LOC297568 (Murinoglobulin-1) in Rattus norvegicus

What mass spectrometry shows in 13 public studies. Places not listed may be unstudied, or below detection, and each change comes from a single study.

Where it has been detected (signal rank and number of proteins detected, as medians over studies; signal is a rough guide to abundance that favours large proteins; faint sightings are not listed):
  periodontal ligament  rank 94 of 600 (1 study)
  blood plasma  rank 73 of 190 (1 study)
  blood serum  rank 300 of 660 (2 studies, 65 to 530)
  cerebrospinal fluid  rank 410 of 990 (1 study)
  liver microtissues  rank 400 of 880 (1 study)
  right atrium  rank 1000 of 5700 (1 study)
  left atrium  rank 1100 of 5600 (1 study)
  right ventricle  rank 1300 of 5300 (1 study)
  left ventricle  rank 1400 of 5400 (1 study)
  liver  rank 1400 of 3700 (3 studies, 1200 to 1900)

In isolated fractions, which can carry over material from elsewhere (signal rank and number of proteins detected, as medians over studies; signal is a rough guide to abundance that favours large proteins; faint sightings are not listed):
  blood plasma, depleted of abundant proteins  rank 30 of 230 (2 studies, 5 to 55)

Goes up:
  neonatal estradiol benzoate only vs control, at postnatal day 145, in blood plasma of adult Sprague Dawley rats depleted of abundant proteins, collected at postnatal day 145: 1.5-fold (n=4)

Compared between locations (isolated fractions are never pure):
  defect callus with scaffold vs contralateral bone, non-diabetic rats, 21 days, in femoral bone tissue of rats: 1.7-fold higher (n=4)